Title: Os02g0582400 Os02g0582400 protein, Oryza sativa

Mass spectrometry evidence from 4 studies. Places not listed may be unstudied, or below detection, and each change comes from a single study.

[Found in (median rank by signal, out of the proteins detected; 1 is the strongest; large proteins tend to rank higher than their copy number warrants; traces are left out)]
  cultured cells [rank 730 of 1900 (1 study)]
  leaf [rank 2700 of 7700 (2 studies, 2300 to 3100)]
  shoot (Oryza sativa with Rhizoctonia solani) [rank 2900 of 4300 (1 study)]

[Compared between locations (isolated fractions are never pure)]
  Oryza sativa; seed vs leaf: 3.2x lower (n=3)